== Glycine max KASI (Beta-ketoacyl-[acyl-carrier-protein] synthase I) ==

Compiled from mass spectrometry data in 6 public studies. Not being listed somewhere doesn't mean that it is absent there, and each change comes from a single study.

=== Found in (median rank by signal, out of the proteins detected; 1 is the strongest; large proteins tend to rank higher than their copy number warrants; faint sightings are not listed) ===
- leaf	rank 550 of 4000 (2 studies, 390 to 700)
- alternative protein food	rank 650 of 4300 (1 study)
- leaf (Glycine max with Tetranychus urticae)	rank 410 of 840 (1 study)
- seed	rank 1600 of 3500 (1 study)
- radicle	rank 2000 of 3100 (1 study)
- root	rank 3200 of 5500 (1 study)